eukaryotic translation initiation factor 4E family member 3 (EIF4E3) in Sus scrofa

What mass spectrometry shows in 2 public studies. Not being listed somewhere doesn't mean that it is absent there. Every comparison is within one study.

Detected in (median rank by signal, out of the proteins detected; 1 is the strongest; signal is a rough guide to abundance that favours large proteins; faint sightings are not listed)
left atrium; #3600 of 5200 (1 study)

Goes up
6 months vs 0 months old, large-body Lijiang pigs [longissimus dorsi muscle of large-body Lijiang pigs]: 2-fold (n=3)
6 months vs 0 months old, small-body Lijiang pigs [longissimus dorsi muscle of small-body Lijiang pigs]: 2.2-fold (n=3)